## Metabolites identified across pooled tissues of the orchid Bletilla striata by LC-MS/MS spectral matching

Bletilla striata is a terrestrial orchid whose pseudobulbs are used in traditional Chinese medicine and are known for glucomannan polysaccharides and phenolic compounds such as phenanthrenes and bibenzyls. Several tissues of the plant were analysed by liquid chromatography with tandem mass spectrometry, and their fragment spectra were combined into one reference set with redundant spectra removed. Compounds were named by matching those spectra to reference libraries.

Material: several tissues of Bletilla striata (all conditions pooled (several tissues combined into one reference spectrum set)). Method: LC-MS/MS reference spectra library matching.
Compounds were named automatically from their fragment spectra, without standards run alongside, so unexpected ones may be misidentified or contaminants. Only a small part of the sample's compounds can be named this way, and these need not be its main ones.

* 2',4',6'-Trihydroxydihydrochalcone
* 2-Isopropylmalic acid
* 3,4,6-Trimethoxyphenanthrene-2,7-diol
* 3,4-Dihydroxybenzaldehyde
* 5'-Methylthioadenosine
* Adenine
* Caffeic acid
* Choline
* Citric acid
* Cysteinylglycine
* Cytosine
* Dehydroascorbic acid
* Feruloyl malate
* Feruloyltyramine
* Glutamic acid
* Guanosine
* Loliolide
* Methionine
* N-Acetylphenylalanine
* Nicotinamide
* Nicotinamide riboside
* Pantothenic acid
* Phenylalanine
* Phosphocholine
* Pinocembrin
* Pyridoxal
* Riboflavin
* Secoisolariciresinol
* Thr-Phe
* Threonic acid
* Tryptophan

Alongside primary metabolites such as amino acids, nucleobases, B vitamins and citric acid, the list includes a methoxylated phenanthrene diol, a compound class typical of orchids, and phenylpropanoid-derived compounds such as caffeic acid, feruloyltyramine, feruloyl malate, pinocembrin and the lignan secoisolariciresinol. Because the tissues were pooled, none of these compounds can be assigned to a particular organ.